**PI 18:2_20:1**

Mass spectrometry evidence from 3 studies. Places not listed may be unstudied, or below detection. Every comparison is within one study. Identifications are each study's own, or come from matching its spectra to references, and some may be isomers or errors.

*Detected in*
tongue (Homo sapiens) — 1 study
liver (Mus musculus) — 1 study
spleen (Myotis lucifugus) — 1 study
spleen (Myotis lucifugus with Pseudogymnoascus destructans) — 1 study

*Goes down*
liver of adult male mice | chronic 10% CCl4 vs olive oil control | 1.6-fold (n=6)